NCU04293 – Endoplasmic reticulum-Golgi intermediate compartment protein, Neurospora crassa

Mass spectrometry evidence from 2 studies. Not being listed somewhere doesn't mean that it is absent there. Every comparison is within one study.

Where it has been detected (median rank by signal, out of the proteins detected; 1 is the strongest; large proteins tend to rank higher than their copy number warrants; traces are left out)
- mycelium [#1400 of 3600 (1 study)]
- conidia [#2000 of 3600 (1 study)]
- cultured cells [#2100 of 3600 (1 study)]